## Lung proteins in elderly versus young adult female rhesus macaques

Lung from elderly female rhesus macaques (23 to 27 years) is compared here with lung from young adults of 7 to 8 years. The material comes from a study that profiled many tissues across the macaque lifespan by label-free DIA mass spectrometry.

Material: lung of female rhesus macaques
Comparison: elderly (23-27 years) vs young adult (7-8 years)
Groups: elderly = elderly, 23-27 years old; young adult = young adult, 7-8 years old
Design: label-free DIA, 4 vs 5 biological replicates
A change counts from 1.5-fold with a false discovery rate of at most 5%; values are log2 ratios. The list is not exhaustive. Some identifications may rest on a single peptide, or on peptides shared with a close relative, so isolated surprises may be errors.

Of 6153 proteins compared, 6 were higher and none lower in “elderly” than in “young adult”.

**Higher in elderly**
APCS Pentraxin family member [+2.7, 4/4 agree, q=0.007]
MCM3 DNA replication licensing factor MCM3 [+2.3, 4/4 agree, q=0.01]
DNAJC19 Mitochondrial import inner membrane translocase subunit TIM14 [+1.6, 4/4 agree, q=0.007]
COL8A1 Collagen type VIII alpha 1 chain [+1.6, 4/4 agree, q=0.01]
CXCL12 Stromal cell-derived factor 1 [+1.4, 4/4 agree, q=0.01]
VTN Vitronectin [+1.2, 4/4 agree, q=0.007]

A handful of proteins are higher in old age than in adulthood. The clearest is serum amyloid P component, which accumulates in extracellular deposits; collagen VIII, vitronectin and the chemokine CXCL12 are also higher.